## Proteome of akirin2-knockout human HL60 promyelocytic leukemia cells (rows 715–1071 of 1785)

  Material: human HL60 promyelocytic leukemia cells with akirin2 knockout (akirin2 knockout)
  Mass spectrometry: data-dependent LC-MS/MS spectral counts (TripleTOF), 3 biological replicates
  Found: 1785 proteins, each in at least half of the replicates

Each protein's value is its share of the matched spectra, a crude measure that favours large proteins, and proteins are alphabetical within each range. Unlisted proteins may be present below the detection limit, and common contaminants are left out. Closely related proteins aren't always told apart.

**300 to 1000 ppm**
  ABCB10 – ATP-binding cassette sub-family B member 10, mitochondrial [Q9NRK6]
  ABCF2 – ATP-binding cassette sub-family F member 2 [Q9UG63]
  ACAD9 – Complex I assembly factor ACAD9, mitochondrial [Q9H845]
  ACAT2 – Acetyl-CoA acetyltransferase, cytosolic [Q9BWD1]
  ACOT7 – Cytosolic acyl coenzyme A thioester hydrolase [O00154]
  ACTBL2 – Beta-actin-like protein 2 [Q562R1]
  ADAR – Double-stranded RNA-specific adenosine deaminase [P55265]
  AFG3L2 – Mitochondrial inner membrane m-AAA protease component AFG3L2 [Q9Y4W6]
  APMAP – Adipocyte plasma membrane-associated protein [Q9HDC9]
  ARHGEF2 – Rho guanine nucleotide exchange factor 2 [Q92974]
  ASNS – Asparagine synthetase [glutamine-hydrolyzing] [P08243]
  ATP5PD – ATP synthase peripheral stalk subunit d, mitochondrial [O75947]
  BZW2 – eIF5-mimic protein 1 [Q9Y6E2]
  CBX5 – Chromobox protein homolog 5 [P45973]
  CDK6 – Cyclin-dependent kinase 6 [Q00534]
  CORO7-PAM16 – Coronin [A0A0A6YYL4]
  CPNE1 – Copine-1 [Q99829]
  CPT1A – Carnitine O-palmitoyltransferase 1, liver isoform [P50416]
  CSE1L – Exportin-2 [P55060]
  CSRP1 – Cysteine and glycine-rich protein 1 [P21291]
  DDX39A – ATP-dependent RNA helicase DDX39A [O00148]
  DDX47 – Probable ATP-dependent RNA helicase DDX47 [Q9H0S4]
  DEK – Protein DEK [P35659]
  DIAPH1 – Protein diaphanous homolog 1 [O60610]
  DKC1 – H/ACA ribonucleoprotein complex subunit DKC1 [O60832]
  DNAJA2 – DnaJ homolog subfamily A member 2 [O60884]
  DNAJC7 – DnaJ homolog subfamily C member 7 [Q99615]
  DNMT1 – DNA (cytosine-5)-methyltransferase 1 [P26358]
  EIF4A2 – Eukaryotic initiation factor 4A-II [Q14240]
  GBE1 – 1,4-alpha-glucan-branching enzyme [Q04446]
  GCDH – Glutaryl-CoA dehydrogenase, mitochondrial [Q92947]
  GFM1 – Elongation factor G, mitochondrial [Q96RP9]
  GLS – Glutaminase kidney isoform, mitochondrial [O94925]
  GSR – Glutathione reductase, mitochondrial [P00390]
  GSTO1 – Glutathione S-transferase omega-1 [P78417]
  H2AZ1/H2AZ2 – Histone H2A.Z [P0C0S5]
  HCLS1 – Hematopoietic lineage cell-specific protein [P14317]
  HDAC1 – Histone deacetylase 1 [Q13547]
  HLA-B – HLA class I histocompatibility antigen, B alpha chain [P01889]
  HSD17B12 – Very-long-chain 3-oxoacyl-CoA reductase [Q53GQ0]
  KDM1A – Lysine-specific histone demethylase 1A [O60341]
  LASP1 – LIM and SH3 domain protein 1 [Q14847]
  LMAN1 – Protein ERGIC-53 [P49257]
  LSM7 – U6 snRNA-associated Sm-like protein LSm7 [Q9UK45]
  MANF – Mesencephalic astrocyte-derived neurotrophic factor [P55145]
  MAPRE1 – Microtubule-associated protein RP/EB family member 1 [Q15691]
  MIX23 – Protein MIX23 [Q4VC31]
  MTAP – S-methyl-5'-thioadenosine phosphorylase [Q13126]
  NAA10 – N-alpha-acetyltransferase 10 [P41227]
  NDUFAB1 – Acyl carrier protein, mitochondrial [O14561]
  NDUFS1 – NADH-ubiquinone oxidoreductase 75 kDa subunit, mitochondrial [P28331]
  NUP93 – Nuclear pore complex protein Nup93 [Q8N1F7]
  OTUB1 – Ubiquitin thioesterase OTUB1 [Q96FW1]
  PFDN2 – Prefoldin subunit 2 [Q9UHV9]
  PPM1G – Protein phosphatase 1G [O15355]
  PPP4C – Serine/threonine-protein phosphatase 4 catalytic subunit [P60510]
  PSMG1 – Proteasome assembly chaperone 1 [O95456]
  RBM12 – RNA-binding protein 12 [Q9NTZ6]
  RBM14 – RNA-binding protein 14 [Q96PK6]
  RFC4 – Replication factor C subunit 4 [P35249]
  RPL31 – Large ribosomal subunit protein eL31 [P62899]
  RPL32 – Large ribosomal subunit protein eL32 [P62910]
  SART1 – U4/U6.U5 tri-snRNP-associated protein 1 [O43290]
  SART3 – Spliceosome associated factor 3, U4/U6 recycling protein [Q15020]
  SEC22B – Vesicle-trafficking protein SEC22b [O75396]
  SERPINB8 – Serpin B8 [P50452]
  SNX1 – Sorting nexin-1 [Q13596]
  SRP14 – Signal recognition particle 14 kDa protein [P37108]
  STT3A – Dolichyl-diphosphooligosaccharide--protein glycosyltransferase subunit STT3A [P46977]
  SUGT1 – Protein SGT1 homolog [Q9Y2Z0]
  TIMM44 – Mitochondrial import inner membrane translocase subunit TIM44 [O43615]
  TOMM40 – Mitochondrial import receptor subunit TOM40 homolog [O96008]
  UBA6 – Ubiquitin-like modifier-activating enzyme 6 [A0AVT1]
  UBQLN1 – Ubiquilin-1 [Q9UMX0]
  UCHL3 – Ubiquitin carboxyl-terminal hydrolase isozyme L3 [P15374]
  UCHL5 – Ubiquitin carboxyl-terminal hydrolase isozyme L5 [Q9Y5K5]
  USP7 – Ubiquitin carboxyl-terminal hydrolase 7 [Q93009]

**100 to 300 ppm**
  ABCF3 – ATP-binding cassette sub-family F member 3 [Q9NUQ8]
  ABHD10 – Palmitoyl-protein thioesterase ABHD10, mitochondrial [Q9NUJ1]
  ABRACL – Costars family protein ABRACL [Q9P1F3]
  ACADM – Medium-chain specific acyl-CoA dehydrogenase, mitochondrial [P11310]
  ACP1 – Low molecular weight phosphotyrosine protein phosphatase [P24666]
  ADA – Adenosine deaminase [P00813]
  ADRM1 – Proteasomal ubiquitin receptor ADRM1 [Q16186]
  AIP – AH receptor-interacting protein [O00170]
  AKR7A2 – Aflatoxin B1 aldehyde reductase member 2 [O43488]
  ALDH1B1 – Aldehyde dehydrogenase X, mitochondrial [P30837]
  AP1B1 – AP-1 complex subunit beta-1 [Q10567]
  AP1M1 – AP-1 complex subunit mu-1 [Q9BXS5]
  AP2M1 – AP-2 complex subunit mu [Q96CW1]
  API5 – Apoptosis inhibitor 5 [Q9BZZ5]
  ARF3/ARF1 – ADP-ribosylation factor 3 [P61204]
  ARHGAP1 – Rho GTPase-activating protein 1 [Q07960]
  ARHGEF1 – Rho guanine nucleotide exchange factor 1 [Q92888]
  ARHGEF18 – Rho guanine nucleotide exchange factor 18 [Q6ZSZ5]
  ATP5MG – ATP synthase F(0) complex subunit g, mitochondrial [O75964]
  ATXN10 – Ataxin-10 [Q9UBB4]
  BANF1 – Barrier-to-autointegration factor [O75531]
  BCAT1 – Branched-chain-amino-acid aminotransferase, cytosolic [P54687]
  BCCIP – BRCA2 and CDKN1A-interacting protein [Q9P287]
  BCKDHB – 2-oxoisovalerate dehydrogenase subunit beta, mitochondrial [P21953]
  BOP1 – Ribosome biogenesis protein BOP1 [Q14137]
  BPNT1 – 3'(2'),5'-bisphosphate nucleotidase 1 [O95861]
  BTF3 – Transcription factor BTF3 [P20290]
  BZW1 – eIF5-mimic protein 2 [Q7L1Q6]
  CASP3 – Caspase-3 [P42574]
  CBX1 – Chromobox protein homolog 1 [P83916]
  CCDC124 – Coiled-coil domain-containing protein 124 [Q96CT7]
  CHCHD3 – MICOS complex subunit MIC19 [Q9NX63]
  CKAP5 – Cytoskeleton-associated protein 5 [Q14008]
  CLUH – Clustered mitochondria protein homolog [O75153]
  CNBP – CCHC-type zinc finger nucleic acid binding protein [P62633]
  COMT – Catechol O-methyltransferase [P21964]
  COPS4 – COP9 signalosome complex subunit 4 [Q9BT78]
  COPS5 – COP9 signalosome complex subunit 5 [Q92905]
  COPZ1 – Coatomer subunit zeta-1 [P61923]
  COX4I1 – Cytochrome c oxidase subunit 4 isoform 1, mitochondrial [P13073]
  COX5B – Cytochrome c oxidase subunit 5B, mitochondrial [P10606]
  COX6C – Cytochrome c oxidase subunit 6C [P09669]
  COX7A2 – Cytochrome c oxidase subunit 7A2, mitochondrial [P14406]
  CPSF7 – Cleavage and polyadenylation specificity factor subunit 7 [Q8N684]
  CRKL – Crk-like protein [P46109]
  CSNK2B – Casein kinase II subunit beta [P67870]
  CSTB – Cystatin-B [P04080]
  CTBP1 – C-terminal-binding protein 1 [Q13363]
  CTBP2 – C-terminal-binding protein 2 [P56545]
  CTNNBL1 – Beta-catenin-like protein 1 [Q8WYA6]
  CYCS – Cytochrome c [P99999]
  DAZAP1 – DAZ-associated protein 1 [Q96EP5]
  DBNL – Drebrin-like protein [Q9UJU6]
  DCK – Deoxycytidine kinase [P27707]
  DCTN2 – Dynactin subunit 2 [Q13561]
  DDT – D-dopachrome decarboxylase [P30046]
  DDX41 – Probable ATP-dependent RNA helicase DDX41 [Q9UJV9]
  DDX54 – ATP-dependent RNA helicase DDX54 [Q8TDD1]
  DDX6 – Probable ATP-dependent RNA helicase DDX6 [P26196]
  DIS3 – Exosome complex exonuclease RRP44 [Q9Y2L1]
  DNAJA1 – DnaJ homolog subfamily A member 1 [P31689]
  DNAJB1 – DnaJ homolog subfamily B member 1 [P25685]
  DNAJC3 – DnaJ homolog subfamily C member 3 [Q13217]
  DNAJC8 – DnaJ homolog subfamily C member 8 [O75937]
  DNAJC9 – DnaJ homolog subfamily C member 9 [Q8WXX5]
  DOK3 – Docking protein 3 [Q7L591]
  DSTN – Destrin [P60981]
  ECHDC1 – Ethylmalonyl-CoA decarboxylase [Q9NTX5]
  ECI1 – Enoyl-CoA delta isomerase 1, mitochondrial [P42126]
  EDC4 – Enhancer of mRNA-decapping protein 4 [Q6P2E9]
  EHD1 – EH domain-containing protein 1 [Q9H4M9]
  EIF1B/EIF1 – Eukaryotic translation initiation factor 1b [O60739]
  EIF2B1 – Translation initiation factor eIF2B subunit alpha [Q14232]
  EIF3J – Eukaryotic translation initiation factor 3 subunit J [O75822]
  EIF4B – Eukaryotic translation initiation factor 4B [P23588]
  EIF4G2 – Eukaryotic translation initiation factor 4 gamma 2 [P78344]
  EIF5B – Eukaryotic translation initiation factor 5B [O60841]
  ELOB – Elongin-B [Q15370]
  EMG1 – Ribosomal RNA small subunit methyltransferase NEP1 [Q92979]
  EPB41L3 – Band 4.1-like protein 3 [Q9Y2J2]
  ESYT2 – Extended synaptotagmin-2 [H7BXI1]
  EWSR1 – RNA-binding protein EWS [Q01844]
  EXOSC9 – Exosome complex component RRP45 [Q06265]
  FAM98B – Protein FAM98B [Q52LJ0]
  FTSJ3 – pre-rRNA 2'-O-ribose RNA methyltransferase FTSJ3 [Q8IY81]
  FXR1 – RNA-binding protein FXR1 [P51114]
  GAR1 – H/ACA ribonucleoprotein complex subunit 1 [Q9NY12]
  GATAD2A – Transcriptional repressor p66-alpha [Q86YP4]
  GCN1 – Stalled ribosome sensor GCN1 [Q92616]
  GEMIN5 – Gem-associated protein 5 [Q8TEQ6]
  GFUS – GDP-L-fucose synthase [Q13630]
  GGCT – Gamma-glutamylcyclotransferase [O75223]
  GGH – Gamma-glutamyl hydrolase [Q92820]
  GMFG – Glia maturation factor gamma [O60234]
  GNB2 – Guanine nucleotide-binding protein G(I)/G(S)/G(T) subunit beta-2 [P62879]
  GPX1 – Glutathione peroxidase 1 [P07203]
  GRB2 – Growth factor receptor-bound protein 2 [P62993]
  GSS – Glutathione synthetase [P48637]
  GSTK1 – Glutathione S-transferase kappa 1 [Q9Y2Q3]
  GTPBP4 – GTP-binding protein 4 [Q9BZE4]
  H1-2 – Histone H1.2 [P16403]
  HADH – Hydroxyacyl-coenzyme A dehydrogenase, mitochondrial [Q16836]
  HAT1 – Histone acetyltransferase type B catalytic subunit [O14929]
  HCFC1 – Host cell factor 1 [P51610]
  HDAC2 – Histone deacetylase 2 [Q92769]
  HEXA – Beta-hexosaminidase subunit alpha [P06865]
  HK2 – Hexokinase-2 [P52789]
  HLA-C – HLA class I histocompatibility antigen, C alpha chain [P10321]
  HMGB3 – High mobility group protein B3 [O15347]
  HMOX2 – Heme oxygenase 2 [P30519]
  HNRNPA0 – Heterogeneous nuclear ribonucleoprotein A0 [Q13151]
  HNRNPH2 – Heterogeneous nuclear ribonucleoprotein H2 [P55795]
  HP1BP3 – Heterochromatin protein 1-binding protein 3 [Q5SSJ5]
  HSD17B11 – Estradiol 17-beta-dehydrogenase 11 [Q8NBQ5]
  IMPA1 – Inositol monophosphatase 1 [P29218]
  KCNAB2 – Voltage-gated potassium channel subunit beta-2 [Q13303]
  KPNA2 – Importin subunit alpha-1 [P52292]
  LAMP2 – Lysosome-associated membrane glycoprotein 2 [P13473]
  LGALS9 – Galectin-9 [O00182]
  LIG1 – DNA ligase 1 [P18858]
  LIG3 – DNA ligase 3 [P49916]
  LMAN2 – Vesicular integral-membrane protein VIP36 [Q12907]
  LSM3 – U6 snRNA-associated Sm-like protein LSm3 [P62310]
  LSM4 – U6 snRNA-associated Sm-like protein LSm4 [Q9Y4Z0]
  LSM6 – U6 snRNA-associated Sm-like protein LSm6 [P62312]
  LYAR – Cell growth-regulating nucleolar protein [Q9NX58]
  M6PR – Cation-dependent mannose-6-phosphate receptor [P20645]
  MAPK14 – Mitogen-activated protein kinase 14 [Q16539]
  MAT2B – Methionine adenosyltransferase 2 subunit beta [Q9NZL9]
  MBNL1 – Muscleblind-like protein 1 [Q9NR56]
  METAP1 – Methionine aminopeptidase 1 [P53582]
  MKI67 – Proliferation marker protein Ki-67 [P46013]
  MOGS – Mannosyl-oligosaccharide glucosidase [Q13724]
  MRPL15 – Large ribosomal subunit protein uL15m [Q9P015]
  MRPL39 – Large ribosomal subunit protein mL39 [Q9NYK5]
  MSH2 – DNA mismatch repair protein Msh2 [P43246]
  MTPN – Myotrophin [P58546]
  MYDGF – Myeloid-derived growth factor [Q969H8]
  NCF4 – Neutrophil cytosol factor 4 [Q15080]
  NCLN – BOS complex subunit NCLN [Q969V3]
  NDUFA10 – NADH dehydrogenase [ubiquinone] 1 alpha subcomplex subunit 10, mitochondrial [O95299]
  NDUFB10 – NADH dehydrogenase [ubiquinone] 1 beta subcomplex subunit 10 [O96000]
  NHERF1 – Na(+)/H(+) exchange regulatory cofactor NHE-RF1 [O14745]
  NIFK – MKI67 FHA domain-interacting nucleolar phosphoprotein [Q9BYG3]
  NSFL1C – NSFL1 cofactor p47 [Q9UNZ2]
  NTPCR – Cancer-related nucleoside-triphosphatase [Q9BSD7]
  NUDCD1 – NudC domain-containing protein 1 [Q96RS6]
  NUDT21 – Cleavage and polyadenylation specificity factor subunit 5 [O43809]
  NUP133 – Nuclear pore complex protein Nup133 [Q8WUM0]
  NUP155 – Nuclear pore complex protein Nup155 [O75694]
  NUP50 – Nuclear pore complex protein Nup50 [Q9UKX7]
  NUP98 – Nuclear pore complex protein Nup98-Nup96 [P52948]
  NUTF2 – Nuclear transport factor 2 [P61970]
  OCIAD1 – OCIA domain-containing protein 1 [Q9NX40]
  OPA1 – Dynamin-like GTPase OPA1, mitochondrial [O60313]
  OXCT1 – Succinyl-CoA:3-ketoacid coenzyme A transferase 1, mitochondrial [P55809]
  PACSIN2 – Protein kinase C and casein kinase substrate in neurons protein 2 [Q9UNF0]
  PCBP2 – Poly(rC)-binding protein 2 [Q15366]
  PCNP – PEST proteolytic signal-containing nuclear protein [Q8WW12]
  PDAP1 – 28 kDa heat- and acid-stable phosphoprotein [Q13442]
  PDCD10 – Programmed cell death protein 10 [Q9BUL8]
  PDXDC1 – Pyridoxal-dependent decarboxylase domain-containing protein 1 [Q6P996]
  PES1 – Pescadillo homolog [O00541]
  PFAS – Phosphoribosylformylglycinamidine synthase [O15067]
  PFDN5 – Prefoldin subunit 5 [Q99471]
  PGAM5 – Serine/threonine-protein phosphatase PGAM5, mitochondrial [Q96HS1]
  PGM1 – Phosphoglucomutase-1 [P36871]
  PGRMC1 – Membrane-associated progesterone receptor component 1 [O00264]
  PHF6 – PHD finger protein 6 [Q8IWS0]
  PLEK – Pleckstrin [P08567]
  PLPBP – Pyridoxal phosphate homeostasis protein [O94903]
  PML – Protein PML [P29590]
  PMPCB – Mitochondrial-processing peptidase subunit beta [O75439]
  POLR1A – DNA-directed RNA polymerase I subunit RPA1 [O95602]
  POMP – Proteasome maturation protein [Q9Y244]
  POTEE – POTE ankyrin domain family member E [Q6S8J3]
  PPAN – Suppressor of SWI4 1 homolog [Q9NQ55]
  PPAT – Amidophosphoribosyltransferase [Q06203]
  PPP2CB/PPP2CA – Serine/threonine-protein phosphatase 2A catalytic subunit beta isoform [P62714]
  PPP3CA – Protein phosphatase 3 catalytic subunit alpha [Q08209]
  PPP5C – Serine/threonine-protein phosphatase 5 [P53041]
  PPT1 – Palmitoyl-protein thioesterase 1 [P50897]
  PREP – Prolyl endopeptidase [P48147]
  PRKAR2A – cAMP-dependent protein kinase type II-alpha regulatory subunit [P13861]
  PRPS1 – Ribose-phosphate pyrophosphokinase 1 [P60891]
  PRPS2 – Ribose-phosphate pyrophosphokinase 2 [P11908]
  PSMB4 – Proteasome subunit beta type-4 [P28070]
  PSMB6 – Proteasome subunit beta type-6 [P28072]
  PSMD7 – 26S proteasome non-ATPase regulatory subunit 7 [P51665]
  PSMG2 – Proteasome assembly chaperone 2 [Q969U7]
  PSTPIP2 – Proline-serine-threonine phosphatase-interacting protein 2 [Q9H939]
  PUM3 – Pumilio homolog 3 [Q15397]
  PUS7 – Pseudouridylate synthase 7 homolog [Q96PZ0]
  PYCARD – Apoptosis-associated speck-like protein containing a CARD [Q9ULZ3]
  RAD21 – Double-strand-break repair protein rad21 homolog [O60216]
  RAP1GDS1 – Rap1 GTPase-GDP dissociation stimulator 1 [P52306]
  RAVER1 – Ribonucleoprotein PTB-binding 1 [A0A087WZ13]
  RBM8A – RNA-binding protein 8A [Q9Y5S9]
  RFC5 – Replication factor C subunit 5 [P40937]
  RHOG – Rho-related GTP-binding protein RhoG [P84095]
  RNASE2 – Non-secretory ribonuclease [P10153]
  RNASEH2A – Ribonuclease H2 subunit A [O75792]
  RNASEH2B – Ribonuclease H2 subunit B [Q5TBB1]
  RNASEH2C – Ribonuclease H2 subunit C [Q8TDP1]
  RNASET2 – Ribonuclease T2 [O00584]
  RNMT – mRNA cap guanine-N(7) methyltransferase [O43148]
  RO60 – RNA-binding protein RO60 [P10155]
  RPA3 – Replication protein A 14 kDa subunit [P35244]
  RPE – Ribulose-phosphate 3-epimerase [Q96AT9]
  RPL19 – Large ribosomal subunit protein eL19 [P84098]
  RPL34 – Large ribosomal subunit protein eL34 [P49207]
  RPL36A/RPL36AL – Large ribosomal subunit protein eL42 [P83881]
  RPL37A – Large ribosomal subunit protein eL43 [P61513]
  RPLP1 – Large ribosomal subunit protein P1 [P05386]
  RPS23 – Small ribosomal subunit protein uS12 [P62266]
  RPS6KA1 – Ribosomal protein S6 kinase alpha-1 [Q15418]
  RRBP1 – Ribosome-binding protein 1 [Q9P2E9]
  RRM2 – Ribonucleoside-diphosphate reductase subunit M2 [P31350]
  RRP9 – U3 small nucleolar RNA-interacting protein 2 [O43818]
  S100A11 – Protein S100-A11 [P31949]
  SAMHD1 – Deoxynucleoside triphosphate triphosphohydrolase SAMHD1 [Q9Y3Z3]
  SAMM50 – Sorting and assembly machinery component 50 homolog [Q9Y512]
  SEC13 – Protein SEC13 homolog [P55735]
  SEC24D – Protein transport protein Sec24D [O94855]
  SF1 – Splicing factor 1 [Q15637]
  SF3B6 – Splicing factor 3B subunit 6 [Q9Y3B4]
  SFXN1 – Sideroflexin-1 [Q9H9B4]
  SGTA – Small glutamine-rich tetratricopeptide repeat-containing protein alpha [O43765]
  SLC3A2 – Amino acid transporter heavy chain SLC3A2 [P08195]
  SLIRP – SRA stem-loop-interacting RNA-binding protein, mitochondrial [Q9GZT3]
  SMARCC1 – SWI/SNF complex subunit SMARCC1 [Q92922]
  SMARCC2 – SWI/SNF complex subunit SMARCC2 [Q8TAQ2]
  SMS – Spermine synthase [P52788]
  SMU1 – WD40 repeat-containing protein SMU1 [Q2TAY7]
  SNRNP40 – U5 small nuclear ribonucleoprotein 40 kDa protein [Q96DI7]
  SNRNP70 – U1 small nuclear ribonucleoprotein 70 kDa [P08621]
  SRSF1 – Serine/arginine-rich splicing factor 1 [Q07955]
  SRSF7 – Serine/arginine-rich splicing factor 7 [Q16629]
  STK26 – Serine/threonine-protein kinase 26 [Q9P289]
  STK4 – Serine/threonine-protein kinase 4 [Q13043]
  STOM – Stomatin [P27105]
  STXBP2 – Syntaxin-binding protein 2 [Q15833]
  SUCLA2 – Succinate--CoA ligase [ADP-forming] subunit beta, mitochondrial [Q9P2R7]
  SYK – Tyrosine-protein kinase SYK [P43405]
  TAF15 – TATA-binding protein-associated factor 2N [Q92804]
  TARDBP – TAR DNA-binding protein 43 [Q13148]
  TBCB – Tubulin-folding cofactor B [Q99426]
  THOC3 – THO complex subunit 3 [Q96J01]
  THOP1 – Thimet oligopeptidase [P52888]
  TIAL1 – Nucleolysin TIAR [Q01085]
  TMED9 – Transmembrane emp24 domain-containing protein 9 [Q9BVK6]
  TMOD3 – Tropomodulin-3 [Q9NYL9]
  TNPO1 – Transportin-1 [Q92973]
  TOP1 – DNA topoisomerase 1 [P11387]
  TOR1AIP1 – Torsin-1A-interacting protein 1 [Q5JTV8]
  TPD52L2 – Tumor protein D54 [O43399]
  TRIM25 – E3 ubiquitin/ISG15 ligase TRIM25 [Q14258]
  TRMT112 – Multifunctional methyltransferase subunit TRM112-like protein [Q9UI30]
  TSN – Translin [Q15631]
  TSNAX – Translin-associated protein X [Q99598]
  TTC1 – Tetratricopeptide repeat protein 1 [Q99614]
  TTN – Titin [Q8WZ42]
  TUBA1C – Tubulin alpha-1C chain [Q9BQE3]
  TXNDC17 – Thioredoxin domain-containing protein 17 [Q9BRA2]
  TXNRD1 – Thioredoxin reductase 1, cytoplasmic [Q16881]
  TYMS – Thymidylate synthase [P04818]
  UBA3 – NEDD8-activating enzyme E1 catalytic subunit [Q8TBC4]
  UBAP2L – Ubiquitin-associated protein 2-like [Q14157]
  UBE2M – NEDD8-conjugating enzyme Ubc12 [P61081]
  UFL1 – E3 UFM1-protein ligase 1 [O94874]
  UHRF1 – E3 ubiquitin-protein ligase UHRF1 [Q96T88]
  USP10 – Ubiquitin carboxyl-terminal hydrolase 10 [Q14694]
  VASP – Vasodilator-stimulated phosphoprotein [P50552]
  VBP1 – Prefoldin subunit 3 [P61758]
  VPS26A – Vacuolar protein sorting-associated protein 26A [O75436]
  VTA1 – Vacuolar protein sorting-associated protein VTA1 homolog [Q9NP79]
  XPNPEP1 – Xaa-Pro aminopeptidase 1 [Q9NQW7]
  ZC3H15 – Zinc finger CCCH domain-containing protein 15 [Q8WU90]
  ZNF207 – BUB3-interacting and GLEBS motif-containing protein ZNF207 [O43670]
  ZYX – Zyxin [Q15942]